# SCO3353 (Uncharacterized protein) in Streptomyces coelicolor

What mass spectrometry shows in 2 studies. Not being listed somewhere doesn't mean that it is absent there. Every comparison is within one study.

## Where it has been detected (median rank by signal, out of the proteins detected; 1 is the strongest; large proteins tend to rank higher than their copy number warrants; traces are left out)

cultured cells  no. 1000 of 1800 (2 studies, 880 to 1100)

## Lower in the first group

strain 2H1I vs wild type — Streptomyces coelicolor colonies grown on SFM agar — 1.8× (n=3)
strain 9H1A vs wild type — Streptomyces coelicolor colonies grown on SFM agar — 1.8× (n=3)
atrA overexpression vs empty vector, both in scbA deletion strain, 27 h — Streptomyces coelicolor A3(2) scbA deletion strains grown on solid 79NG medium — 1.6× (n=3)